# Effect of overnight delay before isolation on phosphorylation in snap-frozen human AML mononuclear cells

Acute myeloid leukemia patient material was either processed immediately or left overnight before mononuclear cells were isolated by Ficoll density separation. Both preparations were snap-frozen. Phosphopeptides were enriched on titanium dioxide and quantified label-free. Delays like this are common in clinical sample collection, and ex vivo stress can activate stress kinases such as JNK and p38.

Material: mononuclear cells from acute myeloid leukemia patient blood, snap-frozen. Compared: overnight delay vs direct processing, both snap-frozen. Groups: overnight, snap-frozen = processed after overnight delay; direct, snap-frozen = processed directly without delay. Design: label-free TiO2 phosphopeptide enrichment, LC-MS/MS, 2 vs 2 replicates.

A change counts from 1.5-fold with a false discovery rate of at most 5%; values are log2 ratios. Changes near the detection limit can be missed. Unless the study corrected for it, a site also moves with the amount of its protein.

Of 1510 phosphorylation sites compared, 251 were higher and 126 lower in “overnight, snap-frozen” than in “direct, snap-frozen”.

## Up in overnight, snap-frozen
VIM S47 [P08670]: +6.2; LSP1 S208 [P33241]: +5.4; FKBP5 S445 [Q13451]: +5.0; MSN S407 [P26038]: +4.7; TPR S2034 and/or S2050 [P12270]: +4.6; MVP S445 [Q14764]: +4.5; TOP1 S2 [P11387]: +4.3; KCTD12 S200 [Q96CX2]: +4.3; TBC1D5 S541 [Q92609]: +4.3; TOMM20 S135 [Q15388]: +4.2; LMNA S636 [P02545]: +4.2; RCSD1 S105 [Q6JBY9]: +4.2; VIM S22 [P08670]: +4.1; RCSD1 S108 [Q6JBY9]: +4.1; TBC1D5 S544 [Q92609]: +4.1; NEK7 S187 [Q8TDX7]: +4.0.
RCSD1 S68 [Q6JBY9]: +3.9; RPS2 S281 [P15880]: +3.8; SNX2 S119 [O60749]: +3.8; NEK7 S188 [Q8TDX7]: +3.8; AHNAK S4908 [Q09666]: +3.8; SYK S295 [P43405]: +3.7; TOP1 S10 [P11387]: +3.7; HMGA1 S44 [P17096]: +3.7; NEK7 T190 [Q8TDX7]: +3.7; TOMM20 S138 [Q15388]: +3.7; NEK7 S195 [Q8TDX7]: +3.7; HK3 S3 [P52790]: +3.6; SSRP1 S437 [Q08945]: +3.6; NEK7 T191 [Q8TDX7]: +3.6; TPD52L2 S161 [O43399]: +3.5; RCSD1 S83 [Q6JBY9]: +3.5.
RCSD1 S127 [Q6JBY9]: +3.4; SND1 S909 [Q7KZF4]: +3.4; DDX39B S41 [Q13838]: +3.4; HMGA1 S9 [P17096]: +3.3; MYO1G S992 [B0I1T2]: +3.3; DDX39B S38 [Q13838]: +3.3; RNH1 S7 [P13489]: +3.3; VIM S51 [P08670]: +3.3; STK10 T14 [O94804]: +3.2; RALY S2 [Q9UKM9]: +3.2; HNRNPK S379 [P61978]: +3.1; CRTC2 S613 [Q53ET0]: +3.1; TMSB4X T23 [P62328]: +3.0; SYK S297 [P43405]: +3.0; UBR3 S1144 [Q6ZT12]: +2.9; TAGLN2 S163 [P37802]: +2.9.
VIM S55 [P08670]: +2.9; SAFB2 S194 [Q14151]: +2.9; RRAGC S385 [Q9HB90]: +2.8; EML4 S16 [Q9HC35]: +2.8; SELPLG S409 [Q14242]: +2.8; SCAMP2 S319 [O15127]: +2.8; SCAMP2 S320 [O15127]: +2.8; MED1 S588 [Q15648]: +2.8; TRA2A S2 [Q13595]: +2.8; DDX42 S754 [Q86XP3]: +2.7; STK10 S13 [O94804]: +2.7; RFLNB S26 [Q8N5W9]: +2.7; AHNAK S1068 [Q09666]: +2.7; USP15 S229 [Q9Y4E8]: +2.6; GPAT3 S68 [Q53EU6]: +2.6; PPP1R18 S195 [Q6NYC8]: +2.6.
FRYL S1945 [O94915]: +2.6; RBM14 S520 [Q96PK6]: +2.5; PKN1 S69 [Q16512]: +2.5; VSIR S248 [Q9H7M9]: +2.5; HMGB1 S35 [P09429]: +2.5; FRYL S1941 [O94915]: +2.5; RALY S106 [Q9UKM9]: +2.5; ATM S1891 [Q13315]: +2.5; PCIF1 S116 [Q9H4Z3]: +2.5; NCF1C/NCF1/NCF1B S324 [A8MVU1]: +2.5; SASH3 S34 [O75995]: +2.5; THRAP3 S468 [Q9Y2W1]: +2.4; SLC16A3 S436 [O15427]: +2.4; NADK S44 [O95544]: +2.4; TIMM8A S94 [O60220]: +2.4; SSRP1 S659 [Q08945]: +2.3.
SASH3 S42 [O75995]: +2.3; VIM S42 [P08670]: +2.3; HNRNPC S121 [P07910]: +2.3; VIM S39 [P08670]: +2.3; SELPLG T406 [Q14242]: +2.3; SASH3 S25 [O75995]: +2.2; RCSD1 S216 [Q6JBY9]: +2.2; NCF1C/NCF1/NCF1B S321 [A8MVU1]: +2.2; KCTD12 T196 [Q96CX2]: +2.2; RCSD1 S177 [Q6JBY9]: +2.2; ARHGAP45 T61 [Q92619]: +2.1; VASP S239 [P50552]: +2.1; NCF1C/NCF1/NCF1B S296 [A8MVU1]: +2.1; RANBP2 S781 [P49792]: +2.1; BRD4 S1070 [O60885]: +2.1; BRD4 S1083 [O60885]: +2.1.
TBC1D5 S522 [Q92609]: +2.1; PFKL S775 [P17858]: +2.1; MATR3 S14 [P43243]: +2.1; MORC3 S546 [Q14149]: +2.1; SMC1A S957 [Q14683]: +2.0; ARHGAP35 S770 [Q9NRY4]: +2.0; NADK S46 [O95544]: +2.0; VIM S430 [P08670]: +2.0; AHNAK S2397 [Q09666]: +2.0; MYO1G S1010 [B0I1T2]: +1.9; PCBP1 S190 [Q15365]: +1.9; AHNAK S5099 [Q09666]: +1.9; MOB1B/MOB1A T35 [Q7L9L4]: +1.9; ADD1 S358 [P35611]: +1.9; RCSD1 S284 [Q6JBY9]: +1.9; NKRF S35 [O15226]: +1.9.
PPP1R18 S175 [Q6NYC8]: +1.9; ETV6 S439 [P41212]: +1.9; SPN T341 [P16150]: +1.9; TANK S225 [Q92844]: +1.9; LPCAT2 S34 [Q7L5N7]: +1.8; MYO18A S1067 [Q92614-3]: +1.8; VSIR S264 [Q9H7M9]: +1.7; PABIR1 S270 [Q96E09]: +1.7; DMXL2 S1151 [Q8TDJ6]: +1.6; DMXL2 S2399 [Q8TDJ6]: +1.6; NUP153 S330 [P49790]: +1.6; FUNDC2 S151 [Q9BWH2]: +1.6; SNX9 S116 [Q9Y5X1]: +1.6; DDX3X/DDX3Y S594 [O00571]: +1.6; LSP1 T175 [P33241]: +1.6; PHF2 S705 [O75151]: +1.6.
NADK S48 [O95544]: +1.6; MTRES1 S110 [Q9P0P8]: +1.5; TMSB4X S44 [P62328]: +1.5; RIPK3 S227 [Q9Y572]: +1.5; MAVS S222 [Q7Z434]: +1.5; RTF1 S697 [Q92541]: +1.5; PPP1R3D S28 [O95685]: +1.5; SRSF1 S205 [Q07955]: +1.5; CPSF1 S766 [Q10570]: +1.4; ASAP1 S843 [Q9ULH1]: +1.4; SRSF1 S2 [Q07955]: +1.4; CLCN7 S61 [P51798]: +1.4; ROCK1 S1333 [Q13464]: +1.4; LSP1 S177 [P33241]: +1.4; XPO1 S1055 [O14980]: +1.4; ZYX S344 [Q15942]: +1.4.
ARFGAP2 S368 [Q8N6H7]: +1.4; VIM S459 [P08670]: +1.4; RGS14 S291 [O43566]: +1.3; LSP1 S130 [P33241]: +1.3; RCSD1 S120 [Q6JBY9]: +1.3; APBB1IP S526 [Q7Z5R6]: +1.3; MATR3 S11 [P43243]: +1.3; HNRNPA3 S116 [P51991]: +1.3; SRPK2 S494 [P78362]: +1.3; MIDEAS T628 [Q6PJG2]: +1.3; ASAP1 S839 [Q9ULH1]: +1.3; TYMP S23 [P19971]: +1.2; RBM14 S256 [Q96PK6]: +1.2; DKC1 S485 [O60832]: +1.2; LRCH4 S521 [O75427]: +1.2; STT3B S29 [Q8TCJ2]: +1.2.
RGS14 S218 [O43566]: +1.2; MSN S576 [P26038]: +1.2; HNRNPK S284 [P61978]: +1.2; SCAMP3 S32 [O14828]: +1.2; SASH3 S27 [O75995]: +1.2; OSBPL11 S172 [Q9BXB4]: +1.1; EEPD1 S25 and/or S31 [Q7L9B9]: +1.1; RASGRP2 S116 [Q7LDG7]: +1.1; GAPDH S83 [P04406]: +1.0; PHKA2 S729 [P46019]: +1.0; AHNAK S216 [Q09666]: +1.0; RASGRP2 S117 [Q7LDG7]: +0.9; AHNAK S3426 [Q09666]: +0.9; NIBAN1 S579 [Q9BZQ8]: +0.9; TMSB4X S2 [P62328]: +0.9; SPN S351 [P16150]: +0.8.
VSIR S235 [Q9H7M9]: +0.8; LSP1 S189 [P33241]: +0.8.

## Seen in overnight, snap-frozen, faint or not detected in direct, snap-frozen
NUCKS1 S14 [Q9H1E3]: 2/2 replicates; VIM S26 [P08670]: 2/2 replicates; ZNF22 S49 [P17026]: 2/2 replicates; ARHGAP45 S99 [Q92619]: 2/2 replicates; VIM S2 and/or S5 [P08670]: 2/2 replicates; BRD4 S1064 [O60885]: 2/2 replicates; RFLNB S34 [Q8N5W9]: 2/2 replicates; VIM S29 [P08670]: 2/2 replicates; SMC1A S360 [Q14683]: 2/2 replicates; TANK S228 [Q92844]: 2/2 replicates.
KHSRP S274 [Q92945]: 2/2 replicates; TIRAP T124 and/or S139 and/or S140 [P58753]: 2/2 replicates; EIF3B S83 [P55884]: 2/2 replicates; SMC1A S358 [Q14683]: 2/2 replicates; SNRPA1 T180 [P09661]: 2/2 replicates; SH3BP1/BARGIN S262 [Q9Y3L3]: 2/2 replicates; DOCK5 T1794 [Q9H7D0]: 2/2 replicates; NEK9 S22 [Q8TD19]: 2/2 replicates; LUC7L3 T429 [O95232]: 2/2 replicates; NHSL2 T347 and/or S349 and/or S350 [F5H593]: 2/2 replicates.
BOD1L1 T658 [Q8NFC6]: 2/2 replicates; CHAMP1 S652 [Q96JM3]: 2/2 replicates; MARCKS S118 [P29966]: 2/2 replicates; HMGN4 S80 [O00479]: 2/2 replicates; RANBP2 T779 [P49792]: 2/2 replicates; CLIC1 S156 [O00299]: 2/2 replicates; TMPO S224 [P42167]: 2/2 replicates; SUN2 S30 [Q9UH99]: 2/2 replicates; NEK9 S20 [Q8TD19]: 2/2 replicates; MECP2 S423 [P51608]: 2/2 replicates.
RANBP1 S32 [P43487]: 2/2 replicates; DMXL2 S932 [Q8TDJ6]: 2/2 replicates; DMXL2 S930 [Q8TDJ6]: 2/2 replicates; ANKS1A S634 [Q92625]: 2/2 replicates; EIF2S2 S105 [P20042]: 2/2 replicates; RBM14 S523 [Q96PK6]: 2/2 replicates; NBN S341 and/or S343 [O60934]: 2/2 replicates; TMPO S222 [P42167]: 2/2 replicates; USP15 T226 [Q9Y4E8]: 2/2 replicates; CYTIP S66 [O60759]: 2/2 replicates.
IL1RAP S566 [Q9NPH3]: 2/2 replicates; SUN2 S136 [Q9UH99]: 2/2 replicates; SNX29/SNX29P2 S361 [Q8TEQ0]: 2/2 replicates; AHNAK S1042 [Q09666]: 2/2 replicates; EAPP T121 [Q56P03]: 2/2 replicates; TCEAL3/TCEAL6/TCEAL5 S125 [Q969E4]: 2/2 replicates; TANK S208 [Q92844]: 2/2 replicates; CRTC2 S456 [Q53ET0]: 2/2 replicates; MAP2K4 S257 and/or T261 [P45985]: 2/2 replicates; AKAP11 S1240 [Q9UKA4]: 2/2 replicates.
RBM14 S562 [Q96PK6]: 2/2 replicates; LRRC47 S520 [Q8N1G4]: 2/2 replicates; TIMM8A S96 [O60220]: 2/2 replicates; RANBP2 S2804 [P49792]: 2/2 replicates; GMIP S459 [Q9P107]: 2/2 replicates; RBM14 S620 [Q96PK6]: 2/2 replicates; CIR1 S196 [Q86X95]: 2/2 replicates; RTF1 S650 [Q92541]: 2/2 replicates; VASP T335 [P50552]: 2/2 replicates; KHSRP S193 [Q92945]: 2/2 replicates.
MTMR10 S769 [Q9NXD2]: 2/2 replicates; SAMSN1 S161 [Q9NSI8]: 2/2 replicates; AHCTF1 S509 [Q8WYP5]: 2/2 replicates; FCER1G T66 [P30273]: 2/2 replicates; NHSL2 S195 [F5H593]: 2/2 replicates; SIN3A S10 [Q96ST3]: 2/2 replicates; PARP4 S1722 [Q9UKK3]: 2/2 replicates; VIM S412 [P08670]: 2/2 replicates; USP10 S563 [Q14694]: 2/2 replicates; RBM14 S521 [Q96PK6]: 2/2 replicates.
HMGA1 S36 [P17096]: 2/2 replicates; HMGA1 T53 [P17096]: 2/2 replicates; CD2AP S463 [Q9Y5K6]: 2/2 replicates.

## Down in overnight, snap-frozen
H1-5 S18 [P16401]: -5.2; TRA2B/TRA2A S266 [P62995]: -4.5; NUCKS1 S181 [Q9H1E3]: -3.9; CTR9 T925 [Q6PD62]: -3.9; SRRM2 S534 and/or S536 [Q9UQ35]: -3.8; NUCKS1 T179 [Q9H1E3]: -3.6; AHNAK S135 [Q09666]: -3.5; USP15 S965 [Q9Y4E8]: -3.2; NPM3 S147 and/or S151 and/or S158 [O75607]: -3.2; NOB1 S201 [Q9ULX3]: -3.1; DOCK10 S1292 [Q96BY6]: -3.1; PRKAR2B S83 and/or S85 [P31323]: -2.9.
SRRM2 S295 and/or S297 [Q9UQ35]: -2.6; FLI1 S241 [Q01543]: -2.6; TMPO S66 [P42166]: -2.6; ARHGAP45 S569 [Q92619]: -2.6; TMPO S67 [P42166]: -2.6; NCOR1 S158 [O75376]: -2.6; CFL1 S3 [P23528]: -2.5; AATF S320 and/or S321 [Q9NY61]: -2.5; RIOK2 S337 [Q9BVS4]: -2.5; AATF S316 [Q9NY61]: -2.4; LARP7 S337 and/or T338 [Q4G0J3]: -2.4; EEF2K S27 and/or S31 [O00418]: -2.4.
HTATSF1 S616 and/or S624 [O43719]: -2.4; RB1 T821 and/or T826 [P06400]: -2.4; PCBP1 S173 [Q15365]: -2.3; DDX41 S21 [Q9UJV9]: -2.3; PTGES3 S148 [Q15185]: -2.3; AHNAK S5739 [Q09666]: -2.3; TRA2B/TRA2A S264 [P62995]: -2.2; LARP1 T788 [Q6PKG0]: -2.2; CCDC86 S91 [Q9H6F5]: -2.2; LARP1 S627 [Q6PKG0]: -2.1; PTGES3 S151 [Q15185]: -2.1; SRRM2 S857 [Q9UQ35]: -2.1.
SLTM S553 [Q9NWH9]: -2.1; MCM2 S13 [P49736]: -2.0; LARP1 S631 [Q6PKG0]: -2.0; DDX41 S23 [Q9UJV9]: -2.0; TMPO T74 [P42166]: -2.0; NOLC1 S698 [Q14978]: -2.0; H1-5 S2 [P16401]: -2.0; BRD3 S563 [Q15059]: -2.0; DDX21 S168 [Q9NR30]: -2.0; TMPO S184 [P42167]: -1.9; SLTM S551 [Q9NWH9]: -1.9; CHAMP1 S297 [Q96JM3]: -1.9.
UTP3 S365 and/or S368 [Q9NQZ2]: -1.9; GIGYF2 S30 [Q6Y7W6]: -1.9; NBN S432 [O60934]: -1.9; BCL7C T118 [Q8WUZ0]: -1.8; FOSL2 S320 [P15408]: -1.8; AHNAK S5731 [Q09666]: -1.8; MAP4 S358 [P27816]: -1.8; LARP1 T526 [Q6PKG0]: -1.8; CCDC86 S18 [Q9H6F5]: -1.8; CDCA5 S21 [Q96FF9]: -1.8; IWS1 S438 and/or S440 [Q96ST2]: -1.8; AHCTF1 S1160 [Q8WYP5]: -1.7.
POLA2 S147 [Q14181]: -1.7; RIOK2 S332 [Q9BVS4]: -1.7; SRRM2 S1387 [Q9UQ35]: -1.7; STUB1 S23 [Q9UNE7]: -1.7; HTATSF1 S642 [O43719]: -1.7; EIF4EBP1 T46 [Q13541]: -1.7; CTPS2 S571 [Q9NRF8]: -1.6; TOP2A S1525 [P11388]: -1.6; DDX21 S121 [Q9NR30]: -1.5; XRCC4 S328 [Q13426]: -1.5; YJU2 S211 and/or S213 [Q9BW85]: -1.5; CHAF1B S410 [Q13112]: -1.5.
MKI67 S308 [P46013]: -1.5; TMPO S159 [P42166]: -1.5; HSPB1 S82 [P04792]: -1.5; NCAPG S973 and/or S975 [Q9BPX3]: -1.5; CLNS1A S102 [P54105]: -1.5; KIAA1143 S146 [Q96AT1]: -1.5; LARP1 S90 [Q6PKG0]: -1.4; ARHGEF6 S640 [Q15052]: -1.4; NCL S563 [P19338]: -1.4; SRRM2 S2121 [Q9UQ35]: -1.4; ARFGAP2 S432 [Q8N6H7]: -1.4; DDX21 S171 [Q9NR30]: -1.4.
UBE2J1 S266 [Q9Y385]: -1.4; GNL1 S324 [P36915]: -1.4; TOMM70 S91 [O94826]: -1.3; PSD4 S461 and/or S464 and/or S465 [Q8NDX1]: -1.3; LIMA1 S686 [Q9UHB6]: -1.3; UTP18 S206 [Q9Y5J1]: -1.3; TMPO S180 [P42167]: -1.3; CEP170 S356 and/or S359 [Q5SW79]: -1.3; SRRM2 S2123 [Q9UQ35]: -1.3; BCL7C S114 [Q8WUZ0]: -1.3; EVI5 T780 [O60447]: -1.3; LARP1 S75 [Q6PKG0]: -1.3.
SYMPK T1257 and/or S1259 [Q92797]: -1.2; IRF2BP1 S66 [Q8IU81]: -1.2; SLC7A6OS S302 [Q96CW6]: -1.2; USP20 S134 [Q9Y2K6]: -1.2; USP20 S132 [Q9Y2K6]: -1.2; LUC7L3 S425 [O95232]: -1.2; RAF1 S259 [P04049]: -1.2; SLC44A1 S644 [Q8WWI5]: -1.2; SUDS3 S32 [Q9H7L9]: -1.2; SRRM2 S1404 [Q9UQ35]: -1.2; SRRM2 T1413 [Q9UQ35]: -1.2; EIF5B S135 [O60841]: -1.2.
PDCL S296 [Q13371]: -1.1; EIF5B S137 [O60841]: -1.1; SUDS3 S39 [Q9H7L9]: -1.1; PRP4K S20 and/or S23 [Q13523]: -1.1; WAPL S221 [Q7Z5K2]: -1.1; NOC2L S672 [Q9Y3T9]: -1.1; NOC2L S673 [Q9Y3T9]: -1.1; WAPL S226 [Q7Z5K2]: -1.0; THOC5 S312 and/or S314 [Q13769]: -1.0; DDX21 S173 [Q9NR30]: -1.0; AHNAK S5763 [Q09666]: -1.0; TOR1AIP1 S157 [Q5JTV8]: -1.0.
DNAJC1 S479 and/or S480 [Q96KC8]: -1.0; PTGES3 S113 [Q15185]: -1.0; TOR1AIP1 S156 [Q5JTV8]: -0.9; CHAMP1 S204 and/or S214 [Q96JM3]: -0.9; OSBP S190 [P22059]: -0.7; OSBP S193 [P22059]: -0.7.

Several vimentin sites (S22, S47, S55, and S2/S5, S26 and S29, which were detected only after delay) rise strongly after overnight delay. They rise together with sites on the leukocyte cytoskeletal proteins LSP1 and moesin, on SYK and on hexokinase-3. Hexokinase-3 is largely a myeloid enzyme, so part of this shift may reflect a change in which cells Ficoll separation recovers after delay. Sites that fall include histone H1.5, NUCKS1, AATF and SRRM2 sites, mostly on nuclear proteins.